## H16_A0158 (DUF1840 domain-containing protein), Cupriavidus necator

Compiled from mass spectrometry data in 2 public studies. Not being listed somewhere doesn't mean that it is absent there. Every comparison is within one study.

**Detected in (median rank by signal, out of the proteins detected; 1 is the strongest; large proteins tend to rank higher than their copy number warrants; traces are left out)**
  cultured cells [rank 770 of 3100 (2 studies, 200 to 1300)]

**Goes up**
  Cupriavidus necator H16 strain 2071 autotrophic cultures | 5% CO2 vs 0.05% CO2 | 4.3x (n=3)

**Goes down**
  Cupriavidus necator H16 cells from substrate-limited chemostats | dilution rate 0.25 per h vs 0.05 per h, both fructose-limited | 5.3x (n=4)
  Cupriavidus necator H16 cells from substrate-limited chemostats | dilution rate 0.25 per h vs 0.05 per h, both formate-limited | 3.6x (n=4)